## INA (Alpha-internexin), Sus scrofa

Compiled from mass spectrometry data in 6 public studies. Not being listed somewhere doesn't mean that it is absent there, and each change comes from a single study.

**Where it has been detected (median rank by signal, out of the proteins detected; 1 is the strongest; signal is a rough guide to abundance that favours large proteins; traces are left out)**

* caudate nucleus	no. 42 of 5100 (1 study)
* cerebral cortex	no. 130 of 4600 (1 study)
* longissimus dorsi muscle	no. 330 of 5100 (1 study)
* small intestine submucosa	no. 360 of 1300 (1 study)
* pituitary gland	no. 1300 of 6400 (1 study)
* anterior pituitary cells	no. 3000 of 6400 (1 study)
* pancreas	no. 3900 of 6000 (1 study)

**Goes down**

* longissimus dorsi muscle of large-body Lijiang pigs | 6 months vs 0 months old, large-body Lijiang pigs | 2.1-fold (n=3)
* longissimus dorsi muscle of small-body Lijiang pigs | 6 months vs 0 months old, small-body Lijiang pigs | 2.3-fold (n=3)